# Rattus norvegicus Selenov (Selenoprotein V) [A0A096MJQ2]

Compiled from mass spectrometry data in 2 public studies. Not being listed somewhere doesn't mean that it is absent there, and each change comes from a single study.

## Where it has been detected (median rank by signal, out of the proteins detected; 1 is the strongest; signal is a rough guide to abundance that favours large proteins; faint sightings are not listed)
* spermatids	rank 2400 of 4200 (1 study)
* kidney	rank 2900 of 5100 (1 study)
* spermatocytes	rank 2800 of 4300 (1 study)
* testis	rank 3400 of 5600 (1 study)